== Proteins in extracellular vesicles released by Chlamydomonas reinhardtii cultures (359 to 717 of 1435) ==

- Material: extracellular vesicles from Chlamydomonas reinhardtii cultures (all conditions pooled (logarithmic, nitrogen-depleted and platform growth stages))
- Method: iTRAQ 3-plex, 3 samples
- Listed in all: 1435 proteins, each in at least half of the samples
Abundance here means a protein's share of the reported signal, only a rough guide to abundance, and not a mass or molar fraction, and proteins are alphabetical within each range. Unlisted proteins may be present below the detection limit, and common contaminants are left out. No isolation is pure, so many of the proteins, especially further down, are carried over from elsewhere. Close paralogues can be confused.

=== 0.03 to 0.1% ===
symbol	protein
AAA1	ADP,ATP carrier protein
AAD1	Acetohydroxyacid dehydratase
ADCL1	Aminotransferase
ANT1	Adenine nucleotide translocator
AP2S2	AP complex subunit sigma
ARFA1A	Small ARF-related GTPase
Arl3	ADP ribosylation factor-like 3
ASSD1	Aspartate semialdehyde dehydrogenase
AST1	Aspartate aminotransferase
ATPvA2	V-type proton ATPase subunit a
ATPvB	Vacuolar ATP synthase subunit B
ATPvD1	V-type proton ATPase subunit
ATPvE	Vacuolar ATP synthase subunit E
BLD1	Intraflagellar transport protein IFT52
ca2	Carbonic anhydrase
CAH1	Carbonic anhydrase
CAH2	Carbonic anhydrase, alpha type, periplasmic
Cah6	Carbonic anhydrase
CAM1	Calmodulin
CCT5	T-complex protein 1 subunit epsilon
CDJ1	Chloroplast DnaJ-like protein 1
CHLRE_01g002861v5	C-type lectin domain-containing protein
CHLRE_01g004157v5	TmcB/TmcC TPR repeats domain-containing protein
CHLRE_01g004300v5	Asparagine synthase
CHLRE_01g010832v5	Peptidase C1A papain C-terminal domain-containing protein
CHLRE_01g017600v5	Pyrrolo-quinoline quinone repeat domain-containing protein
CHLRE_01g026550v5	T-complex protein 1 subunit eta
CHLRE_01g028850v5	Uncharacterized protein
CHLRE_01g028950v5	Rhodanese domain-containing protein
CHLRE_01g032600v5	Uncharacterized protein
CHLRE_01g039200v5	Uncharacterized protein
CHLRE_01g039300v5	Polyadenylate-binding protein
CHLRE_01g040850v5	EF-hand domain-containing protein
CHLRE_01g044800v5	formate C-acetyltransferase
CHLRE_01g045150v5	PhoD-like phosphatase domain-containing protein
CHLRE_01g050850v5	Serine/threonine-protein phosphatase
CHLRE_01g055453v5	ACT domain-containing protein
CHLRE_02g075400v5	Uncharacterized protein
CHLRE_02g076250v5	Elongation factor G, chloroplastic
CHLRE_02g077800v5	Flagellar associated protein
CHLRE_02g078450v5	Uncharacterized protein
CHLRE_02g078858v5	Presenilin
CHLRE_02g079550v5	Dynamin-related GTPase
CHLRE_02g088850v5	6,7-dimethyl-8-ribityllumazine synthase
CHLRE_02g090050v5	Uncharacterized protein
CHLRE_02g093650v5	Rieske ferredoxin
CHLRE_02g094350v5	Importin subunit alpha
CHLRE_02g095125v5	Uncharacterized protein
CHLRE_02g095146v5	Uncharacterized protein
CHLRE_02g097800v5	ABC transporter, multidrug resistance associated protein
CHLRE_02g099850v5	Pyruvate dehydrogenase E1 component subunit alpha
CHLRE_02g112300v5	Calpain catalytic domain-containing protein
CHLRE_02g115800v5	Uncharacterized protein
CHLRE_02g115950v5	GH16 domain-containing protein
CHLRE_02g116500v5	Carboxypeptidase
CHLRE_02g117050v5	Protein kinase domain-containing protein
CHLRE_02g119550v5	Uncharacterized protein
CHLRE_02g143200v5	Alanine--tRNA ligase
CHLRE_02g145900v5	Uncharacterized protein
CHLRE_02g147900v5	Pyruvate kinase
CHLRE_03g143887v5	arginine--tRNA ligase
CHLRE_03g145227v5	Vta1/callose synthase N-terminal domain-containing protein
CHLRE_03g152150v5	C2H2-type domain-containing protein
CHLRE_03g158900v5	Dihydrolipoamide acetyltransferase component of pyruvate dehydrogenase complex
CHLRE_03g170200v5	C2 domain-containing protein
CHLRE_03g170850v5	Peptidase M11 gametolysin domain-containing protein
CHLRE_03g171950v5	phosphoenolpyruvate carboxylase
CHLRE_03g172000v5	CR051 protein
CHLRE_03g175400v5	Glucose-6-phosphate isomerase
CHLRE_03g177600v5	FAD-binding PCMH-type domain-containing protein
CHLRE_03g180450v5	5'-nucleotidase
CHLRE_03g192850v5	RNA cytidine acetyltransferase
CHLRE_03g193750v5	Aminomethyltransferase
CHLRE_03g193800v5	asparagine--tRNA ligase
CHLRE_03g197300v5	Uncharacterized protein
CHLRE_03g200000v5	Calcium-binding protein
CHLRE_04g219050v5	SRCR domain-containing protein
CHLRE_04g226050v5	Sulfatase N-terminal domain-containing protein
CHLRE_04g226850v5	Uncharacterized protein
CHLRE_04g230536v5	SRCR domain-containing protein
CHLRE_04g231222v5	SRCR domain-containing protein
CHLRE_05g232750v5	NIMA-related kinase 4
CHLRE_05g233800v5	Glycine--tRNA ligase
CHLRE_05g234651v5	Glucose-6-phosphate 1-epimerase
CHLRE_05g240900v5	Kringle domain-containing protein
CHLRE_05g241637v5	Intraflagellar transport protein 46 homolog
CHLRE_06g251000v5	Uncharacterized protein
CHLRE_06g258600v5	Dienelactone hydrolase domain-containing protein
CHLRE_06g258700v5	Uncharacterized protein
CHLRE_06g263200v5	Uncharacterized protein
CHLRE_06g278135v5	Ribosomal protein L21
CHLRE_06g278152v5	Peptidase M11 gametolysin domain-containing protein
CHLRE_06g278165v5	Peptidase M11 gametolysin domain-containing protein
CHLRE_06g278195v5	Uncharacterized protein
CHLRE_06g278210v5	Phosphoglucomutase
CHLRE_06g278239v5	RRM domain-containing protein
CHLRE_06g279150v5	Aspartyl-tRNA synthetase
CHLRE_06g279850v5	NAD(P)-binding domain-containing protein
CHLRE_06g284750v5	Tr-type G domain-containing protein
CHLRE_06g285401v5	Uncharacterized protein
CHLRE_06g290950v5	Small ribosomal subunit protein uS7 domain-containing protein
CHLRE_06g293150v5	Phosphoglycerate mutase
CHLRE_06g294950v5	Uncharacterized protein
CHLRE_06g298880v5	Uncharacterized protein
CHLRE_06g303200v5	Centromere protein J C-terminal domain-containing protein
CHLRE_06g307750v5	Uncharacterized protein
CHLRE_06g308950v5	Reticulon-like protein
CHLRE_06g310700v5	60S ribosomal protein L44
CHLRE_06g310750v5	Coatomer subunit gamma
CHLRE_07g325400v5	3-isopropylmalate dehydrogenase
CHLRE_07g325748v5	5-oxoprolinase
CHLRE_07g327900v5	Uncharacterized protein
CHLRE_07g344550v5	Phosphoglycerate dehydrogenase
CHLRE_07g351650v5	CFA20 domain-containing protein
CHLRE_08g359350v5	Biotin carboxylase
CHLRE_08g362450v5	Alpha-amylase
CHLRE_08g364000v5	Uncharacterized protein
CHLRE_08g368850v5	Uncharacterized protein
CHLRE_08g379800v5	EGF-like domain-containing protein
CHLRE_08g382605v5	Uncharacterized protein
CHLRE_08g382620v5	Uncharacterized protein
CHLRE_09g388351v5	Pherophorin domain-containing protein
CHLRE_09g388726v5	Crossover junction endonuclease MUS81-like HHH domain-containing protein
CHLRE_09g388750v5	SAC domain-containing protein
CHLRE_09g391652v5	Nucleolar complex protein 2
CHLRE_09g392350v5	Glycine-rich RNA-binding protein
CHLRE_09g393650v5	Protein kinase domain-containing protein
CHLRE_09g397623v5	Apple domain-containing protein
CHLRE_09g398882v5	Cytoplasmic dynein 2 light intermediate chain 1
CHLRE_09g399550v5	U-box domain-containing protein
CHLRE_09g401900v5	VWFA domain-containing protein
CHLRE_09g402775v5	SPX domain-containing protein
CHLRE_09g404201v5	Pherophorin domain-containing protein
CHLRE_09g405050v5	Uncharacterized protein
CHLRE_09g407700v5	Uncharacterized protein
CHLRE_10g420200v5	Pherophorin domain-containing protein
CHLRE_10g432800v5	40S ribosomal protein SA
CHLRE_10g433950v5	Cyanobacterial aminoacyl-tRNA synthetase CAAD domain-containing protein
CHLRE_10g458850v5	SRCR domain-containing protein
CHLRE_10g461250v5	N-ethylmaleimide sensitive fusion protein
CHLRE_10g467000v5	Intraflagellar transport protein 57
CHLRE_11g467350v5	Acyl-coenzyme A oxidase
CHLRE_11g467500v5	MHD2 domain-containing protein
CHLRE_11g467578v5	Ribosomal eL28/Mak16 domain-containing protein
CHLRE_11g467699v5	SM/Sec1-family protein
CHLRE_11g467723v5	3-oxoacyl-[acyl-carrier-protein] synthase
CHLRE_11g467725v5	Uncharacterized protein
CHLRE_11g476050v5	AAA+ ATPase domain-containing protein
CHLRE_11g477300v5	Phosphatase PP2A regulatory subunit A/Splicing factor 3B subunit 1-like HEAT repeat domain-containing protein
CHLRE_11g478156v5	Beta-adaptin appendage C-terminal subdomain domain-containing protein
CHLRE_11g479600v5	Calx-beta domain-containing protein
CHLRE_11g483250v5	Pherophorin domain-containing protein
CHLRE_11g483351v5	Pherophorin domain-containing protein
CHLRE_12g484000v5	CoA carboxyltransferase N-terminal domain-containing protein
CHLRE_12g487700v5	Flagellar associated protein
CHLRE_12g488850v5	Clathrin adaptor alpha/beta/gamma-adaptin appendage Ig-like subdomain domain-containing protein
CHLRE_12g490000v5	S1 motif domain-containing protein
CHLRE_12g492650v5	FAS1 domain-containing protein
CHLRE_12g495250v5	Uncharacterized protein
CHLRE_12g503600v5	Disease resistance R13L4/SHOC-2-like LRR domain-containing protein
CHLRE_12g509200v5	GH16 domain-containing protein
CHLRE_12g511850v5	Protein kinase domain-containing protein
CHLRE_12g514050v5	glutamate synthase (ferredoxin)
CHLRE_12g517451v5	Peptidase C14 caspase domain-containing protein
CHLRE_12g519100v5	Acetyl-CoA carboxylase
CHLRE_12g520300v5	Uncharacterized protein
CHLRE_12g532850v5	Uncharacterized protein
CHLRE_12g533100v5	CHRD domain-containing protein
CHLRE_12g533900v5	CSC1/OSCA1-like cytosolic domain-containing protein
CHLRE_12g538300v5	Protein kinase domain-containing protein
CHLRE_12g541400v5	Ysc84 actin-binding domain-containing protein
CHLRE_12g542350v5	UspA domain-containing protein
CHLRE_12g546800v5	Pherophorin domain-containing protein
CHLRE_12g550700v5	phosphoribosylglycinamide formyltransferase 1
CHLRE_12g551350v5	Uncharacterized protein
CHLRE_12g551353v5	Uncharacterized protein
CHLRE_12g551552v5	Pherophorin domain-containing protein
CHLRE_12g552300v5	C-type lectin domain-containing protein
CHLRE_13g564250v5	Eukaryotic translation initiation factor 3 subunit A
CHLRE_13g566450v5	Protein kinase domain-containing protein
CHLRE_13g567850v5	H/ACA ribonucleoprotein complex subunit
CHLRE_13g567950v5	Glucose-1-phosphate adenylyltransferase
CHLRE_13g571700v5	Calcium-dependent protein kinase
CHLRE_13g575701v5	Uncharacterized protein
CHLRE_13g578150v5	4-hydroxy-4-methyl-2-oxoglutarate aldolase
CHLRE_13g584200v5	Glutaredoxin/malate transporter fusion protein
CHLRE_13g585000v5	Methanethiol oxidase
CHLRE_13g589450v5	VWFA domain-containing protein
CHLRE_13g604650v5	Peptidase M24 domain-containing protein
CHLRE_13g605200v5	Peptidase M11 gametolysin domain-containing protein
CHLRE_14g612450v5	Large ribosomal subunit protein uL15/eL18 domain-containing protein
CHLRE_14g612633v5	Pherophorin domain-containing protein
CHLRE_14g619550v5	Proteasome endopeptidase complex
CHLRE_14g620600v5	Pherophorin domain-containing protein
CHLRE_14g621650v5	Malonyl-CoA:ACP transacylase (MAT) domain-containing protein
CHLRE_14g625850v5	Peptidase M11 gametolysin domain-containing protein
CHLRE_14g626900v5	Phosphomannomutase
CHLRE_14g632350v5	Uncharacterized protein
CHLRE_15g635067v5	PBP domain-containing protein
CHLRE_15g635650v5	SAP domain-containing protein
CHLRE_15g641451v5	Uncharacterized protein
CHLRE_16g648700v5	ABC transporter domain-containing protein
CHLRE_16g651923v5	prolycopene isomerase
CHLRE_16g653350v5	UDP-3-O-acyl-N-acetylglucosamine deacetylase
CHLRE_16g654600v5	Pherophorin domain-containing protein
CHLRE_16g658650v5	Myosin heavy chain
CHLRE_16g672650v5	Mitochondrial substrate carrier protein
CHLRE_16g672750v5	K Homology domain-containing protein
CHLRE_16g675650v5	Methylmalonate semi-aldehyde dehydrogenase
CHLRE_16g675958v5	Transmembrane 9 superfamily member
CHLRE_16g676650v5	AP-1 complex subunit gamma
CHLRE_16g687350v5	Acyl-coenzyme A oxidase
CHLRE_16g689087v5	Reticulon-like protein
CHLRE_16g689647v5	Argonaute-like protein
CHLRE_16g692200v5	Apple domain-containing protein
CHLRE_16g693500v5	Hydroxyproline-rich cell wall protein
CHLRE_16g693950v5	FAS1 domain-containing protein
CHLRE_16g695050v5	Uncharacterized protein
CHLRE_17g703750v5	Uncharacterized protein
CHLRE_17g712900v5	Uncharacterized protein
CHLRE_17g713200v5	Uncharacterized protein
CHLRE_17g718468v5	Peptidase M11 gametolysin domain-containing protein
CHLRE_17g721250v5	Uncharacterized protein
CHLRE_17g723950v5	Uncharacterized protein
CHLRE_17g725200v5	MDR-like ABC transporter
CHLRE_17g735600v5	Fungal lipase-type domain-containing protein
CHLRE_17g738050v5	Uncharacterized protein
CHLRE_17g739250v5	Protein kinase domain-containing protein
CHLRE_17g741950v5	Uncharacterized protein
CHLRE_17g744147v5	Uncharacterized protein
CHLRE_17g745097v5	FAS1 domain-containing protein
CHLRE_17g746697v5	Uncharacterized protein
CHLRE_18g748297v5	Uncharacterized protein
CHLRE_21g752647v5	Uncharacterized protein
CIS1	Citrate synthase
clpP	ATP-dependent Clp protease proteolytic subunit
CMA4	Transmembrane protein of CMA family
CMPS1	Carbamoyl phosphate synthase, small subunit
CPN60B2	Chaperonin 60B2
CrCDPK1	Calcium-dependent protein kinase
CrMRP2	Putative ABC transporter
CSP41a	Chloroplast stem-loop-binding protein
DEH1	Cytoplasmic DExD/H-box RNA helicase
dxs	1-deoxy-D-xylulose-5-phosphate synthase
EIF2G	Eukaryotic initiation factor
EIF3B	Eukaryotic translation initiation factor 3 subunit B
FAP103	Nucleoside diphosphate kinase
FAP116	Flagellar associated protein
Fer1	Ferritin
GAD1	UDP-D-glucuronic acid decarboxylase
GAP3	Glyceraldehyde-3-phosphate dehydrogenase
GBP1	G-strand telomere binding protein 1
GCSL	Dihydrolipoyl dehydrogenase
GGH2	Folate gamma-glutamyl hydrolase
GLN2	Glutamine synthetase
GOX6	Glyoxal or galactose oxidase
GTS1	Gln-glu non-discriminatory tRNA synthetase
GUA1	GMP synthetase
HBV1	Histone H2B
HCP3	Hybrid-cluster protein
HPR1	Hydroxypyruvate reductase
HRP3	Hydroxyproline-rich cell wall protein
HSP70B	Heat shock protein 70B
HSP90A	Heat shock protein 90A
HSP90B	Heat shock protein 90B
HTB38	Histone H2B
KAP	Kinesin associated protein
LHCB4	Chlorophyll a-b binding protein, chloroplastic
MET16	Adenylylphosphosulfate reductase
MME6	NADP-dependent malic enzyme
MS1	Malate synthase
MTT1	Mitochondrial transcription termination factor
NHP2	Nucleolar protein, small subunit of H/ACA snoRNPs
NOP10	Nucleolar protein, structural component of H/ACA snoRNPs
ODA4	Flagellar outer dynein arm heavy chain beta
PGH1	Enolase
PHC19	Cell wall protein pherophorin-C19
plc	Phosphoinositide phospholipase C
PP1A	Serine/threonine-protein phosphatase
PP2A1	Serine/threonine-protein phosphatase 2A 55 kDa regulatory subunit B
PRPL1	Ribosomal protein
PRPL10	Plastid ribosomal protein L10
PRPL11	Plastid ribosomal protein L11
PRPL13	Plastid ribosomal protein L13
PRPL18	Plastid ribosomal protein L18
PRPL24	Plastid ribosomal protein L24
PRPL28	Plastid ribosomal protein L28
PRPL3	Plastid ribosomal protein L3
PRPL4	Plastid ribosomal protein L4
PRPS15	30S ribosomal protein S15
PRPS5	Plastid ribosomal protein S5
PRX2	2-cys peroxiredoxin
PSAF	Photosystem I reaction center subunit III
PSAK	Photosystem I reaction center subunit psaK
psbD	Photosystem II D2 protein
PURA	Adenylosuccinate synthetase, chloroplastic
PYK1	Pyruvate kinase
RAB23	Small rab-related GTPase
RABA1	Small rab-related GTPase
RABB1	Small rab-related GTPase
RABG1	Small rab-related GTPase
RABH1	Small rab-related GTPase
RBCS1	Ribulose bisphosphate carboxylase small subunit, chloroplastic 1
RPL12	Ribosomal protein L12
RPL18	Ribosomal protein L18
rpl2	Large ribosomal subunit protein uL2c
RPL22	Ribosomal protein L22
RPL24	Ribosomal protein L24
RPL27	60S ribosomal protein L27
RPL34	Ribosomal protein L34
RPN3	26S proteasome regulatory subunit
rpoA	DNA-directed RNA polymerase subunit alpha
rpoB2	DNA-directed RNA polymerase subunit beta C-terminal section
rpoC1B	DNA-directed RNA polymerase subunit beta' C-terminal section
RPP2	Acidic ribosomal protein P2
RPS14	Ribosomal protein S14
RPS15	Ribosomal protein S15
rps2-2	Putative ribosomal protein uS2-like
RPS23	Ribosomal protein S23
RPS27-A	40S ribosomal protein S27
RPT1	26S proteasome regulatory subunit
RPT5	26S proteasome regulatory subunit
RSZ22	SR protein factor
S1	Plastid ribosomal protein S1
SNAPA1	Alpha-SNAP
SNE6	UDP-glucose 4-epimerase
SPS1p	thermospermine synthase
TAL2	Transaldolase
TRXH	Thioredoxin
tufA	Elongation factor Tu, chloroplastic
UAP56	Subunit of exon junction complex
VPS28	Vacuolar protein sorting-associated protein 28 homolog
VPS46	Subunit of the ESCRT-III complex
VSP6	Hydroxyproline-rich cell wall protein

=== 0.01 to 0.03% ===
gene	description
AGT1	Alanine-glyoxylate transaminase
CHLRE_01g015500v5	Uncharacterized protein
CHLRE_01g024350v5	Transmembrane 9 superfamily member
CHLRE_02g103300v5	Uncharacterized protein
CHLRE_02g143250v5	Isocitrate dehydrogenase
CHLRE_05g245550v5	1-phosphatidylinositol 4-kinase
CHLRE_06g271700v5	Peptidase M20 dimerisation domain-containing protein
CHLRE_06g280475v5	RRM domain-containing protein
CHLRE_09g387949v5	Uncharacterized protein
CHLRE_09g417350v5	Macrocin O-methyltransferase
CHLRE_10g433600v5	Methylenetetrahydrofolate reductase
CHLRE_10g436800v5	Fibrocystin-L
CHLRE_11g467632v5	F5/8 type C domain-containing protein
CHLRE_12g494350v5	Transmembrane 9 superfamily member
CHLRE_12g520050v5	Uncharacterized protein
CHLRE_12g543350v5	S-(hydroxymethyl)glutathione dehydrogenase
CHLRE_13g580850v5	Large ribosomal subunit protein uL22c
CHLRE_16g695100v5	Acyl-CoA oxidase
CHLRE_17g697450v5	Eukaryotic translation initiation factor 3 subunit L
CYN20-3	Peptidyl-prolyl cis-trans isomerase
PRPL21	Plastid ribosomal protein L21
RPL23	Ribosomal protein L23
rps12	Small ribosomal subunit protein uS12c
SAR1	Sar-type small GTPase
SBD1	Selenium binding protein